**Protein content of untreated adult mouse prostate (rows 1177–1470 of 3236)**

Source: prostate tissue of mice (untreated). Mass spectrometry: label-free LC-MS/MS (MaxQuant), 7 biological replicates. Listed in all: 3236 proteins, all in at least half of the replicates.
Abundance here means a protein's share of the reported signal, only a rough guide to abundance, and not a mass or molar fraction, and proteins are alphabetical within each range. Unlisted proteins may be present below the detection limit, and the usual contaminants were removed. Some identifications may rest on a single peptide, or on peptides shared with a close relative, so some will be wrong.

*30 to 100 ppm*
gene name	description
Abce1	ATP-binding cassette sub-family E member 1
Acad8	Isobutyryl-CoA dehydrogenase, mitochondrial
Acly	ATP-citrate synthase
Acp1	Low molecular weight phosphotyrosine protein phosphatase
Acsf2	Medium-chain acyl-CoA ligase ACSF2, mitochondrial
Add1	Alpha-adducin
Adhfe1	Hydroxyacid-oxoacid transhydrogenase, mitochondrial
Adsl	Adenylosuccinate lyase
Aga	N(4)-(beta-N-acetylglucosaminyl)-L-asparaginase
Agpat1	1-acyl-sn-glycerol-3-phosphate acyltransferase alpha
Ahcyl2	Putative adenosylhomocysteinase 3
Aldh1a7	Aldehyde dehydrogenase, cytosolic 1
Aldh4a1	Delta-1-pyrroline-5-carboxylate dehydrogenase, mitochondrial
Alg2	Alpha-1,3/1,6-mannosyltransferase ALG2
Anp32e	Acidic leucine-rich nuclear phosphoprotein 32 family member E
Ap1m2	AP-1 complex subunit mu-2
Ap2a2	AP-2 complex subunit alpha-2
Ap3m1	AP-3 complex subunit mu-1
Apeh	Acylamino-acid-releasing enzyme
Api5	Apoptosis inhibitor 5
Apip	Methylthioribulose-1-phosphate dehydratase
Apoo	MICOS complex subunit Mic26
Aprt	Adenine phosphoribosyltransferase
Arl8b	ADP-ribosylation factor-like protein 8B
Arpc5l	Actin-related protein 2/3 complex subunit 5-like protein
Arpp19	cAMP-regulated phosphoprotein 19
As3mt	Arsenite methyltransferase
Asph	Aspartyl/asparaginyl beta-hydroxylase
Atic	Bifunctional purine biosynthesis protein ATIC
Atp2a1	Sarcoplasmic/endoplasmic reticulum calcium ATPase 1
Atp2b4	Plasma membrane calcium-transporting ATPase 4
Atp6v1f	V-type proton ATPase subunit F
Auh	Methylglutaconyl-CoA hydratase, mitochondrial
Bag3	BAG family molecular chaperone regulator 3
Bax	Apoptosis regulator BAX
Bckdha	2-oxoisovalerate dehydrogenase subunit alpha, mitochondrial
Blvra	Biliverdin reductase A
Cab39	Calcium-binding protein 39
Caprin1	Caprin-1
Carhsp1	Calcium-regulated heat stable protein 1
Cars1	Cysteine--tRNA ligase, cytoplasmic
Casp6	Caspase-6
Cavin2	Caveolae-associated protein 2
Ccdc47	PAT complex subunit CCDC47
Ccs	Copper chaperone for superoxide dismutase
Cd151	CD151 antigen
Cdipt	CDP-diacylglycerol--inositol 3-phosphatidyltransferase
Cdk9	Cyclin-dependent kinase 9
Cdv3	Protein CDV3
Chmp1a	Charged multivesicular body protein 1a
Chmp2a	Charged multivesicular body protein 2a
Ckmt2	Creatine kinase S-type, mitochondrial
Cldn3	Claudin-3
Clic5	Chloride intracellular channel protein 5
Clptm1l	Lipid scramblase CLPTM1L
Cmas	N-acylneuraminate cytidylyltransferase
Coasy	Bifunctional coenzyme A synthase
Col12a1	Collagen alpha-1(XII) chain
Col6a5	Collagen alpha-5(VI) chain
Cops2	COP9 signalosome complex subunit 2
Cops4	COP9 signalosome complex subunit 4
Cops7a	COP9 signalosome complex subunit 7a
Cops8	COP9 signalosome complex subunit 8
Coq9	Ubiquinone biosynthesis protein COQ9, mitochondrial
Cr1l	Complement component receptor 1-like protein
Crabp1	Cellular retinoic acid-binding protein 1
Crocc	Rootletin
Ctbp1	C-terminal-binding protein 1
Cttn	Src substrate cortactin
Cuta	Protein CutA
Cutc	Copper homeostasis protein cutC homolog
Dhrs1	Dehydrogenase/reductase SDR family member 1
Dhrs7	Dehydrogenase/reductase SDR family member 7
Dhx9	ATP-dependent RNA helicase A
Dnm2	Dynamin-2
Dpep1	Dipeptidase 1
Dpm1	Dolichol-phosphate mannosyltransferase subunit 1
Drg1	Developmentally-regulated GTP-binding protein 1
Dynll1	Dynein light chain 1, cytoplasmic
Dynlt1	Dynein light chain Tctex-type 1
Egf	Pro-epidermal growth factor
Ehd1	EH domain-containing protein 1
Eif2a	Eukaryotic translation initiation factor 2A
Eif3b	Eukaryotic translation initiation factor 3 subunit B
Eif3d	Eukaryotic translation initiation factor 3 subunit D
Eif3e	Eukaryotic translation initiation factor 3 subunit E
Eif3g	Eukaryotic translation initiation factor 3 subunit G
Eif3l	Eukaryotic translation initiation factor 3 subunit L
Eif4a3	Eukaryotic initiation factor 4A-III
Eif4b	Eukaryotic translation initiation factor 4B
Eif4g1	Eukaryotic translation initiation factor 4 gamma 1
Eml2	Echinoderm microtubule-associated protein-like 2
Erap1	Endoplasmic reticulum aminopeptidase 1
Esyt1	Extended synaptotagmin-1
Etf1	Eukaryotic peptide chain release factor subunit 1
Etfdh	Electron transfer flavoprotein-ubiquinone oxidoreductase, mitochondrial
Ewsr1	RNA-binding protein EWS
Fabp3	Fatty acid-binding protein, heart
Fam162a	Protein FAM162A
Fbl	rRNA 2'-O-methyltransferase fibrillarin
Fbp1	Fructose-1,6-bisphosphatase 1
Fdps	Farnesyl pyrophosphate synthase
Fga	Fibrinogen alpha chain
Fgg	Fibrinogen gamma chain
Fgl1	Fibrinogen-like protein 1
Fkbp5	Peptidyl-prolyl cis-trans isomerase FKBP5
Fmo2	Dimethylaniline monooxygenase [N-oxide-forming] 2
Fubp1	Far upstream element-binding protein 1
G3bp2	Ras GTPase-activating protein-binding protein 2
Gale	UDP-glucose 4-epimerase
Galm	Galactose mutarotase
Gcc2	GRIP and coiled-coil domain-containing protein 2
Gcdh	Glutaryl-CoA dehydrogenase, mitochondrial
Ggt1	Glutathione hydrolase 1 proenzyme
Glb1l3	Beta-galactosidase-1-like protein 3
Glrx3	Glutaredoxin-3
Glrx5	Glutaredoxin-related protein 5, mitochondrial
Gmppa	Mannose-1-phosphate guanylyltransferase regulatory subunit alpha
Gnai3	Guanine nucleotide-binding protein G(i) subunit alpha-3
Gne	Bifunctional UDP-N-acetylglucosamine 2-epimerase/N-acetylmannosamine kinase
Golt1b	Vesicle transport protein GOT1B
Gosr2	Golgi SNAP receptor complex member 2
Gpd1	Glycerol-3-phosphate dehydrogenase [NAD(+)], cytoplasmic
Gpd1l	Glycerol-3-phosphate dehydrogenase 1-like protein
Gps1	COP9 signalosome complex subunit 1
Gpx4	Phospholipid hydroperoxide glutathione peroxidase GPX4
Gripap1	GRIP1-associated protein 1
Grpel1	GrpE protein homolog 1, mitochondrial
Gsta3	Glutathione S-transferase A3
Gstk1	Glutathione S-transferase kappa 1
Gstt2	Glutathione S-transferase theta-2
Guk1	Guanylate kinase
Hagh	Hydroxyacylglutathione hydrolase, mitochondrial
Hexa	Beta-hexosaminidase subunit alpha
Hibch	3-hydroxyisobutyryl-CoA hydrolase, mitochondrial
Hic2	Hypermethylated in cancer 2 protein
Hid1	Protein HID1
Hm13	Signal peptide peptidase
Hnrnph2	Heterogeneous nuclear ribonucleoprotein H2
Hprt1	Hypoxanthine-guanine phosphoribosyltransferase
Hsd17b12	Very-long-chain 3-oxoacyl-CoA reductase
Hsd17b8	(3R)-3-hydroxyacyl-CoA dehydrogenase
Hspa2	Heat shock-related 70 kDa protein 2
Hsph1	Heat shock protein 105 kDa
Ide	Insulin-degrading enzyme
Ifitm3	Interferon-induced transmembrane protein 3
Ilf2	Interleukin enhancer-binding factor 2
Ilf3	Interleukin enhancer-binding factor 3
Impdh2	Inosine-5'-monophosphate dehydrogenase 2
Ipo5	Importin-5
Jpt2	Jupiter microtubule associated homolog 2
Jup	Junction plakoglobin
Kif5b	Kinesin-1 heavy chain
Lcn2	Neutrophil gelatinase-associated lipocalin
Lrpap1	Alpha-2-macroglobulin receptor-associated protein
Lxn	Latexin
M6pr	Cation-dependent mannose-6-phosphate receptor
Magohb	Protein mago nashi homolog 2
Map2k2	Dual specificity mitogen-activated protein kinase kinase 2
Marcks	Myristoylated alanine-rich C-kinase substrate
Mat2b	Methionine adenosyltransferase 2 subunit beta
Matr3	Matrin-3
Mccc1	Methylcrotonoyl-CoA carboxylase subunit alpha, mitochondrial
Mcfd2	Multiple coagulation factor deficiency protein 2 homolog
Metap2	Methionine aminopeptidase 2
Micos13	MICOS complex subunit MIC13
Mix23	Protein MIX23
Mmut	Methylmalonyl-CoA mutase, mitochondrial
Mogs	Mannosyl-oligosaccharide glucosidase
Mpi	Mannose-6-phosphate isomerase
Mrpl12	Large ribosomal subunit protein bL12m
Msi2	RNA-binding protein Musashi homolog 2
Msra	Mitochondrial peptide methionine sulfoxide reductase
mt-Nd3	NADH-ubiquinone oxidoreductase chain 3
Mtdh	Protein LYRIC
Mthfd1	C-1-tetrahydrofolate synthase, cytoplasmic
Mup1	Major urinary protein 1
Mup20	Major urinary protein 20
Mycbp	c-Myc-binding protein
Myh4	Myosin-4
Myo1c	Unconventional myosin-Ic
Napg	Gamma-soluble NSF attachment protein
Ndufb3	NADH dehydrogenase [ubiquinone] 1 beta subcomplex subunit 3
Ndufb7	NADH dehydrogenase [ubiquinone] 1 beta subcomplex subunit 7
Ndufb8	NADH dehydrogenase [ubiquinone] 1 beta subcomplex subunit 8, mitochondrial
Ndufs2	NADH dehydrogenase [ubiquinone] iron-sulfur protein 2, mitochondrial
Ndufs5	NADH dehydrogenase [ubiquinone] iron-sulfur protein 5
Ndufs6	NADH dehydrogenase [ubiquinone] iron-sulfur protein 6, mitochondrial
Ndufs7	NADH dehydrogenase [ubiquinone] iron-sulfur protein 7, mitochondrial
Ndufv1	NADH dehydrogenase [ubiquinone] flavoprotein 1, mitochondrial
Nedd4	E3 ubiquitin-protein ligase NEDD4
Nipsnap2	Protein NipSnap homolog 2
Nit2	Omega-amidase NIT2
Nme3	Nucleoside diphosphate kinase 3
Nop58	Nucleolar protein 58
Npepps	Puromycin-sensitive aminopeptidase
Nras	GTPase NRas
Nsf	Vesicle-fusing ATPase
Nsfl1c	NSFL1 cofactor p47
Nucks1	Nuclear ubiquitous casein and cyclin-dependent kinase substrate 1
Nudt2	Bis(5'-nucleosyl)-tetraphosphatase [asymmetrical]
Odr4	Protein odr-4 homolog
P01878	Ig alpha chain C region
Pafah1b2	Platelet-activating factor acetylhydrolase IB subunit alpha2
Pak2	Serine/threonine-protein kinase PAK 2
Pcbd1	Pterin-4-alpha-carbinolamine dehydratase
Pcca	Propionyl-CoA carboxylase alpha chain, mitochondrial
Pccb	Propionyl-CoA carboxylase beta chain, mitochondrial
Pcyox1	Prenylcysteine oxidase 1
Pdia5	Protein disulfide-isomerase A5
Pdlim5	PDZ and LIM domain protein 5
Pef1	Peflin
Pepd	Xaa-Pro dipeptidase
Pfdn1	Prefoldin subunit 1
Pfdn5	Prefoldin subunit 5
Pfdn6	Prefoldin subunit 6
Pfkm	ATP-dependent 6-phosphofructokinase, muscle type
Pgm2	Phosphopentomutase
Plec	Plectin
Plpbp	Pyridoxal phosphate homeostasis protein
Postn	Periostin
Ppil1	Peptidyl-prolyl cis-trans isomerase-like 1
Ppp1r7	Protein phosphatase 1 regulatory subunit 7
Prodh	Proline dehydrogenase 1, mitochondrial
Psmd9	26S proteasome non-ATPase regulatory subunit 9
Ptbp3	Polypyrimidine tract-binding protein 3
Ptgr3	Prostaglandin reductase-3
Ptpa	Serine/threonine-protein phosphatase 2A activator
Puf60	Poly(U)-binding-splicing factor PUF60
Pygm	Glycogen phosphorylase, muscle form
Pym1	Partner of Y14 and mago
Qsox1	Sulfhydryl oxidase 1
Rab25	Ras-related protein Rab-25
Rbm14	RNA-binding protein 14
Rbm8a	RNA-binding protein 8A
Rbx1	E3 ubiquitin-protein ligase RBX1
Rexo2	Oligoribonuclease, mitochondrial
Rps29	Small ribosomal subunit protein uS14
Rtn3	Reticulon-3
RTRAF	RNA transcription, translation and transport factor protein
Ruvbl1	RuvB-like 1
Sacm1l	Phosphatidylinositol-3-phosphatase SAC1
Sbds	Ribosome maturation protein SBDS
Sec23a	Protein transport protein Sec23A
Sec23ip	SEC23-interacting protein
Sec63	Translocation protein SEC63 homolog
Serpina1b	Alpha-1-antitrypsin 1-2
Sgta	Small glutamine-rich tetratricopeptide repeat-containing protein alpha
Sh3bgrl2	SH3 domain-binding glutamic acid-rich-like protein 2
Slc1a5	Neutral amino acid transporter B(0)
Slc33a1	Acetyl-coenzyme A transporter 1
Slc44a2	Choline transporter-like protein 2
Slc7a5	Large neutral amino acids transporter small subunit 1
Slmap	Sarcolemmal membrane-associated protein
Smim1	Small integral membrane protein 1
Snap23	Synaptosomal-associated protein 23
Snrnp70	U1 small nuclear ribonucleoprotein 70 kDa
Snrpa	U1 small nuclear ribonucleoprotein A
Snrpc	U1 small nuclear ribonucleoprotein C
Snrpe	Small nuclear ribonucleoprotein E
Snx1	Sorting nexin-1
Snx12	Sorting nexin-12
Sorbs1	Sorbin and SH3 domain-containing protein 1
Srp19	Signal recognition particle 19 kDa protein
Stx12	Syntaxin-12
Sugt1	Protein SGT1 homolog
Susd2	Sushi domain-containing protein 2
Synj2bp	Synaptojanin-2-binding protein
Tax1bp3	Tax1-binding protein 3
Thop1	Thimet oligopeptidase
Timm8b	Mitochondrial import inner membrane translocase subunit Tim8 B
Tm9sf4	Transmembrane 9 superfamily member 4
Tmed5	Transmembrane emp24 domain-containing protein 5
Tmem11	Transmembrane protein 11, mitochondrial
Tmem33	Transmembrane protein 33
Tnni2	Troponin I, fast skeletal muscle
Tomm22	Mitochondrial import receptor subunit TOM22 homolog
Tpd52l1	Tumor protein D53
Tra2b	Transformer-2 protein homolog beta
Trappc3	Trafficking protein particle complex subunit 3
Tsr2	Pre-rRNA-processing protein TSR2 homolog
Twf1	Twinfilin-1
U2af1	Splicing factor U2AF 35 kDa subunit
Uba5	Ubiquitin-like modifier-activating enzyme 5
Ube2i	SUMO-conjugating enzyme UBC9
Ube2k	Ubiquitin-conjugating enzyme E2 K
Ufd1	Ubiquitin recognition factor in ER-associated degradation protein 1
Upf1	Regulator of nonsense transcripts 1
Vamp8	Vesicle-associated membrane protein 8
Vta1	Vacuolar protein sorting-associated protein VTA1 homolog
Vwa5a	von Willebrand factor A domain-containing protein 5A
Xpnpep1	Xaa-Pro aminopeptidase 1
Yif1b	Protein YIF1B
Zyx	Zyxin